== SUN2 – Sad1 and UNC84 domain containing 2, Gallus gallus [A0A8V0YMK5] ==

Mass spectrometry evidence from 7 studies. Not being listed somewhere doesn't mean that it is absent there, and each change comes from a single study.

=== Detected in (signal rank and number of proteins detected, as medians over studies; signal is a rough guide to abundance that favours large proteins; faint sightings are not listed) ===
DT40 cells | no. 990 of 5100 (2 studies, 750 to 1200)
embryonic fibroblasts | no. 1100 of 2300 (1 study)
bursa of Fabricius (Gallus gallus with Reticuloendotheliosis virus) | no. 1800 of 5600 (1 study)
chondrogenic micromass culture | no. 2800 of 5900 (1 study)
liver | no. 2700 of 5300 (1 study)

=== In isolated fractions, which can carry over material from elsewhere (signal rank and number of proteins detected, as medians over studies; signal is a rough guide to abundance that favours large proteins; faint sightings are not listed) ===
DT40 cells, chromatin | no. 990 of 4200 (1 study)

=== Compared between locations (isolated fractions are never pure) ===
Gallus gallus embryo cells | migrasomes (collagen) vs cell body | 2.1x higher (n=3)
Gallus gallus embryo cells | migrasomes (trypsin) vs cell body | 2.3x higher (n=2)